STAG1 (Cohesin subunit SA-1) in Homo sapiens (entries 1 to 258 of 517)

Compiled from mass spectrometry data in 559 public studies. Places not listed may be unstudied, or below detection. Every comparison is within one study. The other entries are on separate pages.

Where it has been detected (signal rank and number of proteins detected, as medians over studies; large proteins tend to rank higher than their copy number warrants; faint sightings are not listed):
  soleus muscle | no. 690 of 5800 (1 study)
  TIG-3 cells | no. 880 of 6700 (1 study)
  ventricular zone | no. 570 of 2600 (1 study)
  MAST109 cells | no. 1200 of 8700 (1 study)
  ARPE-19 cells | no. 1200 of 8300 (1 study)
  KCNR cells | no. 1200 of 8700 (1 study)
  iPSC-derived neural cells | no. 1200 of 8300 (1 study)
  cortical plate | no. 700 of 2600 (1 study)
  Mast97 cells | no. 1300 of 8700 (1 study)
  D283 Med cells | no. 1400 of 9600 (1 study)
  GP2d cells | no. 1200 of 6200 (1 study)
  melanoma | no. 1400 of 7300 (1 study)
  1BR3-hTERT cells | no. 1400 of 7400 (1 study)
  HBLAK cells | no. 830 of 2400 (1 study)
  iPSC-derived cardioids | no. 1200 of 4600 (1 study)
  KBM-7 cells | no. 1500 of 7500 (1 study)
  N/TERT-1 keratinocytes | no. 1500 of 6900 (1 study)
  proximal tubular epithelial cells | no. 1500 of 6400 (1 study)
  kidney organoids | no. 1300 of 4200 (1 study)
  LM2 cells | no. 1700 of 7400 (1 study)
  medulloblastoma tumor | no. 1800 of 8300 (1 study)
  embryoid bodies | no. 1700 of 7200 (1 study)
  neural stem cells | no. 1900 of 8400 (2 studies, 1200 to 2600)
  NCI-H660 cells | no. 2000 of 9500 (1 study)
  VCaP cells | no. 1700 of 7100 (1 study)
  iPSC-derived neuronal cells | no. 1800 of 7600 (1 study)
  thoracic aorta | no. 1700 of 6800 (1 study)
  bone marrow plasma cells | no. 1600 of 5900 (1 study)
  1321N1 cells | no. 2200 of 11000 (1 study)
  NALM-6 cells | no. 1900 of 8100 (1 study)
  medulloblastoma | no. 1900 of 7700 (2 studies, 1700 to 2000)
  MEL202 R625G-DEG cells | no. 1900 of 7900 (1 study)
  B cells | no. 1500 of 4900 (2 studies, 1000 to 2000)
  SNU-C5 cells (Homo sapiens with Escherichia coli) | no. 2100 of 9100 (1 study)
  EBC-1 cells | no. 1800 of 7100 (1 study)
  OCI-Ly1 cells | no. 2000 of 7900 (1 study)
  CD4+ T cells | no. 2000 of 7700 (2 studies, 1600 to 2400)
  HFFF-TERT fibroblasts (Homo sapiens with human cytomegalovirus) | no. 1700 of 5800 (1 study)
  fibroblasts (Homo sapiens with Murine respirovirus) | no. 2000 of 7300 (1 study)
  foreskin fibroblasts | no. 2000 of 7200 (1 study)
  skin tumor | no. 1900 of 6500 (1 study)
  A-498 cells | no. 2000 of 7400 (1 study)
  A673 cells | no. 1900 of 6300 (1 study)
  brain endothelial cells | no. 2200 of 8500 (1 study)
  SNU-C5 cells | no. 2100 of 8000 (1 study)
  aortic endothelial cells | no. 2200 of 8600 (1 study)
  cervical squamous cell carcinoma cells | no. 1900 of 6300 (1 study)
  fibroblasts (Homo sapiens with Human betaherpesvirus 5) | no. 2100 of 6900 (1 study)
  SW1463 cells | no. 2300 of 8600 (1 study)
  KYSE-270 cells | no. 2300 of 8300 (1 study)
  SK-BR-3 cells | no. 1900 of 5600 (1 study)
  pancreatic cancer cells | no. 2000 of 6300 (3 studies, 1500 to 4400)
  naive T cells | no. 1900 of 5400 (1 study)
  SEM cells | no. 2400 of 8100 (1 study)
  MUTZ-3 cells | no. 1700 of 4200 (1 study)
  Caco-2 cells | no. 2200 of 7100 (2 studies, 1500 to 3000)
  CD4+CCR6+ T cells | no. 1900 of 5000 (1 study)
  Huh7 cells (Homo sapiens with Severe acute respiratory syndrome coronavirus 2) | no. 2300 of 7600 (1 study)
  peripheral blood mononuclear cells | no. 2100 of 5900 (3 studies, 1000 to 2100)
  KG-1a cells | no. 2100 of 6000 (1 study)
  MCF7 and T47D cells | no. 2300 of 7400 (1 study)
  293T cells (Homo sapiens with Severe acute respiratory syndrome coronavirus 2) | no. 2400 of 7600 (1 study)
  SKM-1 cells | no. 2100 of 6000 (1 study)
  synovial membrane | no. 2300 of 7000 (1 study)
  VM-Cub-1 cells | no. 1300 of 2400 (1 study)
  293T cells | no. 2400 of 7600 (1 study)
  epidermal keratinocytes | no. 1600 of 3400 (2 studies, 730 to 2500)
  NCI-H929 cells | no. 2600 of 8500 (1 study)
  HFFF-TERT fibroblasts (Homo sapiens with Human betaherpesvirus 5) | no. 2300 of 7000 (2 studies, 2200 to 2400)
  143B cells | no. 1900 of 4500 (1 study)
  HT-1080 cells | no. 2600 of 8500 (2 studies)
  memory T cells | no. 2100 of 5500 (1 study)
  MOLT-4 cells | no. 2100 of 5600 (2 studies, 1600 to 2600)
  hESC-derived organoids | no. 2400 of 7200 (1 study)
  UM-UC-3 cells | no. 1800 of 4100 (2 studies, 1400 to 2200)
  CD34+ hematopoietic stem/progenitor cells | no. 2400 of 7000 (1 study)
  JJN-3 cells | no. 2700 of 8400 (1 study)
  JeKo-1 cells | no. 2200 of 5500 (1 study)
  SUM159PT cells | no. 2300 of 6400 (3 studies, 2100 to 2400)
  OVCAR-8 cells | no. 2400 of 6600 (1 study)
  A375 cells | no. 2300 of 6200 (9 studies, middle half 2300 to 3100)
  HSMM-C3 cells | no. 1900 of 4100 (1 study)
  fibroblasts | no. 2500 of 7000 (4 studies, 2000 to 2800)
  kidney endothelial cells | no. 2700 of 8500 (1 study)
  OVCAR-3 cells | no. 2700 of 8700 (2 studies, 2500 to 3000)
  decidua | no. 1300 of 1900 (1 study)
  lung endothelial cells | no. 2700 of 8500 (1 study)
  iPSC-derived cardiomyocyte differentiation culture | no. 2000 of 4400 (1 study)
  TEX cells | no. 2400 of 6800 (1 study)
  OCI-AML5 cells | no. 2300 of 5900 (1 study)
  colon cancer cells | no. 2300 of 6100 (1 study)
  renal proximal tubular epithelial cells (Homo sapiens with BK polyomavirus) | no. 2600 of 7500 (1 study)
  bone marrow stromal stem cells | no. 1800 of 3700 (1 study)
  kidney | no. 2200 of 5200 (2 studies, 2000 to 2300)
  SNU-423 cells | no. 2500 of 6600 (1 study)
  HLE-B3 cells | no. 2100 of 4600 (1 study)
  MDA-MB-231-LM2 cells | no. 2300 of 5600 (1 study)
  Ishikawa cells | no. 2500 of 6800 (1 study)
  iPSC-derived cardiac cells | no. 2500 of 6800 (1 study)
  SH-SY5Y cells | no. 2700 of 7500 (13 studies, middle half 2000 to 3200)
  MDA-MB-231 cells | no. 2400 of 6200 (14 studies, middle half 2200 to 3700)
  SU.86.86 cells | no. 2800 of 7900 (1 study)
  HFFF2 cells (Homo sapiens with Human betaherpesvirus 5) | no. 2600 of 6800 (1 study)
  Hs 578T cells | no. 2400 of 5600 (2 studies, 1400 to 3300)
  liver endothelial cells | no. 2900 of 8400 (1 study)
  chronic lymphocytic leukemia cells | no. 2000 of 4000 (2 studies, 1400 to 2600)
  renal proximal tubular epithelial cells | no. 2800 of 7500 (1 study)
  HFFF2 cells | no. 2600 of 6700 (1 study)
  osteosarcoma cells | no. 2700 of 7100 (1 study)
  MCF-7 cells | no. 2600 of 6600 (17 studies, middle half 2500 to 3000)
  EOL-1 cells | no. 2500 of 5900 (1 study)
  glioma stem cells | no. 3000 of 8500 (2 studies, 2800 to 3200)
  THP-1 cells | no. 2500 of 6000 (11 studies, middle half 2400 to 3600)
  SW1710 cells | no. 1600 of 2500 (1 study)
  RKO cells | no. 2700 of 7000 (5 studies, 2500 to 3800)
  Huh7 cells (Homo sapiens with SARS coronavirus) | no. 2600 of 6500 (1 study)
  induced neurons | no. 2900 of 7600 (3 studies, 2800 to 4200)
  HT-29 cells | no. 3000 of 8300 (4 studies, 2400 to 4000)
  Hep3B2.1-7 cells | no. 2700 of 6600 (1 study)
  cardiac endothelial cells | no. 3000 of 8400 (1 study)
  COR-L24 cells | no. 3100 of 8500 (1 study)
  SeAx cells | no. 2000 of 3500 (1 study)
  BLM cells | no. 2900 of 7700 (1 study)
  RS4;11 cells | no. 2600 of 5800 (1 study)
  colorectal cancer organoids | no. 2700 of 6300 (2 studies, 2600 to 2800)
  LGG275 astrocytoma cells | no. 2400 of 5300 (1 study)
  RH36 cells | no. 2200 of 4300 (1 study)
  SW1990 cells | no. 2800 of 7000 (1 study)
  LS180 cells | no. 3500 of 11000 (1 study)
  fibroblasts (Homo sapiens with human cytomegalovirus) | no. 2800 of 6600 (1 study)
  mesangial cells | no. 2800 of 6800 (1 study)
  OE33 cells | no. 2300 of 4600 (2 studies, 2000 to 2600)
  A431 cells | no. 3000 of 8000 (2 studies, 2300 to 3800)
  NB1 cells | no. 3100 of 8300 (2 studies, 2700 to 3600)
  HGEK-16 gingival keratinocytes (Homo sapiens with Aggregatibacter aphrophilus with Aggregatibacter actinomycetemcomitans) | no. 2000 of 3300 (1 study)
  HL-60 cells | no. 2600 of 5700 (3 studies, 1900 to 3600)
  giant cell tumor of bone cells | no. 2900 of 7000 (1 study)
  pluripotent stem cell-derived neurons | no. 2200 of 4100 (1 study)
  pancreatic islets | no. 2600 of 5800 (2 studies, 1600 to 3600)
  peripheral blood leukemia cells | no. 2600 of 5600 (3 studies, 2400 to 3200)
  ML-2 cells | no. 2600 of 5800 (1 study)
  low-grade serous ovarian cancer cells | no. 2000 of 3400 (1 study)
  TT cells | no. 3100 of 8100 (1 study)
  451Lu cells | no. 2200 of 4000 (1 study)
  T-ALL cells | no. 3000 of 7500 (1 study)
  KG-1 cells | no. 2700 of 6000 (1 study)
  HFF-1 cells | no. 3000 of 7200 (2 studies, 2800 to 3100)
  HCT-15 cells | no. 2600 of 5400 (1 study)
  DLD-1 cells | no. 3300 of 8900 (3 studies, 1700 to 4000)
  embryonic stem cells | no. 3100 of 8000 (4 studies, 1800 to 3900)
  cultured cancer cells | no. 3200 of 8300 (1 study)
  dermal microvascular endothelial cells | no. 2900 of 6700 (2 studies, 1500 to 4200)
  breast | no. 2700 of 5900 (1 study)
  HMC3 cells | no. 3200 of 8100 (2 studies, 2700 to 3600)
  iPSC-derived neurons | no. 3100 of 7500 (2 studies, 2400 to 3700)
  KM12 cells | no. 2900 of 6700 (1 study)
  MV4-11 cells | no. 2900 of 6700 (5 studies, 2500 to 4900)
  peripheral blood AML blasts | no. 2600 of 5500 (1 study)
  Caco-2 cells (Homo sapiens with Severe acute respiratory syndrome coronavirus 2) | no. 3000 of 7400 (1 study)
  U2OS cells | no. 2900 of 6700 (12 studies, middle half 1900 to 3300)
  neural progenitor cells | no. 3000 of 7300 (3 studies, 2300 to 3500)
  AML blasts | no. 2500 of 5000 (1 study)
  WaGa cells (Homo sapiens with Merkel cell polyomavirus) | no. 2300 of 4200 (1 study)
  T24 cells | no. 3100 of 7700 (2 studies, 2200 to 4100)
  MM6 cells | no. 2800 of 5900 (1 study)
  CD8+ CAR-T cells | no. 2900 of 6400 (1 study)
  cultured breast cell line | no. 3000 of 6900 (1 study)
  A375R cells | no. 2700 of 5600 (1 study)
  ME-1 cells | no. 2700 of 5800 (1 study)
  pancreatic neuroendocrine neoplasm | no. 3000 of 7000 (1 study)
  RCC4 cells | no. 2900 of 6300 (1 study)
  OV231 cells | no. 3100 of 7200 (1 study)
  LPS141 cells | no. 3000 of 6600 (1 study)
  iPSC-derived cortical neurons | no. 2700 of 5500 (2 studies, 1700 to 3700)
  lung | no. 3400 of 8800 (3 studies, 2700 to 4000)
  T47D cells | no. 2800 of 5700 (4 studies, 2100 to 2900)
  regulatory T cells | no. 2000 of 3100 (1 study)
  skin | no. 2400 of 4100 (2 studies, 1800 to 2900)
  WM239A cells | no. 3100 of 7200 (1 study)
  A549-ACE2 cells | no. 2900 of 6300 (1 study)
  NB4 cells | no. 2800 of 6000 (1 study)
  midbrain organoids | no. 2900 of 6300 (1 study)
  Ewing sarcoma xenograft tumors (Homo sapiens with Mus musculus) | no. 2800 of 5600 (1 study)
  22Rv1 cells | no. 2800 of 6000 (5 studies, 2300 to 3800)
  blood outgrowth endothelial cells | no. 3400 of 8300 (1 study)
  HaCaT cells | no. 3400 of 8400 (3 studies, 3300 to 3800)
  LP-1 cells | no. 3400 of 8100 (1 study)
  HUVEC | no. 3200 of 7500 (4 studies, 2000 to 3400)
  brain organoids (Homo sapiens with Oropouche virus) | no. 2700 of 5200 (1 study)
  blood neutrophils | no. 2500 of 4500 (2 studies, 2400 to 2600)
  T-REx-293 cells | no. 3500 of 8900 (1 study)
  HFF-1 cells (Homo sapiens with Human betaherpesvirus 5) | no. 2700 of 5100 (1 study)
  iPSC-derived podocytes | no. 2200 of 3400 (1 study)
  Calu-3 cells (Homo sapiens with Severe acute respiratory syndrome coronavirus 2) | no. 3200 of 7400 (3 studies, 2800 to 4000)
  MM.1S cells | no. 2900 of 5900 (7 studies, 1000 to 3400)
  CD3+ T cells | no. 2100 of 3100 (1 study)
  bone marrow mesenchymal stem cells | no. 3200 of 7100 (1 study)
  adrenal gland | no. 3100 of 6900 (2 studies, 1900 to 4400)
  SK-MEL-28 cells | no. 3900 of 11000 (1 study)
  SK-OV-3 cells | no. 2600 of 4800 (1 study)
  brain microvascular endothelial cells | no. 3000 of 6300 (2 studies, 1300 to 4700)
  vertebra | no. 2900 of 5700 (1 study)
  KM12L4a cells | no. 2800 of 5600 (1 study)
  nasal mucosa | no. 2400 of 4000 (1 study)
  SD-1 cells | no. 2900 of 5700 (1 study)
  iPSC-derived retinal pigment epithelium | no. 3300 of 7600 (1 study)
  LNCaP AI cells | no. 3100 of 6700 (1 study)
  HFFF-TERT fibroblasts | no. 3200 of 6900 (2 studies, 2500 to 3900)
  PLB-985 cells | no. 2900 of 5900 (1 study)
  CD4+ CAR-T cells | no. 2700 of 5100 (1 study)
  Huh7 cells | no. 3300 of 7500 (8 studies, middle half 2800 to 3800)
  pericytes | no. 3100 of 6500 (1 study)
  MKL-1 cells (Homo sapiens with Merkel cell polyomavirus) | no. 2400 of 3900 (1 study)
  neurons | no. 2900 of 5800 (1 study)
  induced pluripotent stem cells | no. 3400 of 7800 (11 studies, middle half 2500 to 3900)
  urothelial cells (Homo sapiens with BK polyomavirus) | no. 3300 of 7500 (1 study)
  A549-ACE2 cells (Homo sapiens with Severe acute respiratory syndrome coronavirus 2) | no. 3100 of 6300 (1 study)
  tonsil | no. 2700 of 5000 (1 study)
  cerebral organoids | no. 3000 of 6100 (6 studies, 2300 to 3900)
  urothelial cells | no. 3400 of 7500 (1 study)
  iPSC-derived microglia | no. 3200 of 6700 (2 studies, 3100 to 3200)
  lung adenocarcinoma cells | no. 3300 of 7100 (2 studies, 1700 to 4900)
  MO3.13 cells | no. 2200 of 3100 (1 study)
  HGEK-16 gingival keratinocytes | no. 2200 of 3100 (1 study)
  Flp-In T-REx 293 cells | no. 3500 of 8300 (1 study)
  osteoblasts | no. 3300 of 7100 (1 study)
  SK-MEL-147 cells | no. 3500 of 8000 (1 study)
  BT-549 cells | no. 3000 of 5900 (2 studies, 2700 to 3300)
  Kasumi-1 cells | no. 3000 of 5900 (1 study)
  Huh7 cells (Homo sapiens with MERS coronavirus) | no. 3300 of 6900 (1 study)
  Mono-Mac-6 cells | no. 3100 of 6000 (1 study)
  NBL-S cells | no. 2500 of 3900 (1 study)
  LUHMES cells | no. 2700 of 4700 (2 studies, 2000 to 3400)
  substantia nigra | no. 2900 of 5200 (1 study)
  OPM-2 cells | no. 3600 of 8100 (1 study)
  tumor | no. 3100 of 6200 (1 study)
  OCI-AML2 cells | no. 3100 of 6100 (1 study)
  iPSC-derived dopaminergic neurons | no. 3700 of 8800 (1 study)
  HEL92.1.7 cells | no. 3000 of 5800 (1 study)
  SW480 cells | no. 3300 of 6900 (7 studies, 2800 to 4500)
  lung tumor | no. 3300 of 6800 (2 studies, 3200 to 3400)
  telencephalic organoids | no. 3100 of 5900 (1 study)
  hTERT RPE-1 cells | no. 3500 of 7800 (2 studies, 3000 to 4000)
  cancer-associated fibroblasts | no. 3300 of 6700 (2 studies, 2500 to 4100)
  H4 cells | no. 2900 of 5100 (1 study)
  Merkel cell carcinoma xenograft tumor (Homo sapiens with Mus musculus) | no. 4200 of 11000 (1 study)
  pelvis | no. 3000 of 5400 (1 study)
  DAOY cells | no. 3400 of 7000 (1 study)
  Calu-3 cells | no. 3500 of 7400 (2 studies, 3000 to 4000)
  left ventricle | no. 3300 of 6700 (2 studies, 2300 to 4300)
  MFM223 and MDA-MB-231 cells | no. 3400 of 6900 (1 study)
  pancreatic tumor | no. 3700 of 8200 (2 studies, 3400 to 4000)
  double-positive cells | no. 3100 of 5800 (1 study)
  PL-21 cells | no. 3100 of 5700 (1 study)
  BJ-5ta cells | no. 3300 of 6400 (1 study)
  SK-N-BE(2) cells | no. 3000 of 5600 (1 study)
  trophectoderm-like cells | no. 3800 of 8600 (1 study)
  CD34+ bone marrow cells | no. 2600 of 4100 (1 study)